Title: Crtapl1, Cartilage-associated protein-like 1 in Rattus norvegicus

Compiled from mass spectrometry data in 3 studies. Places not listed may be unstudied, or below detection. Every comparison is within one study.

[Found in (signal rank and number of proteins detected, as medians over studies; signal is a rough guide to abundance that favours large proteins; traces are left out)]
primitive heart tube | rank 1700 of 7100 (1 study)
heart primordium | rank 2000 of 7200 (1 study)
heart | rank 3800 of 6700 (1 study)
neurointermediate lobe of pituitary | rank 4300 of 7000 (1 study)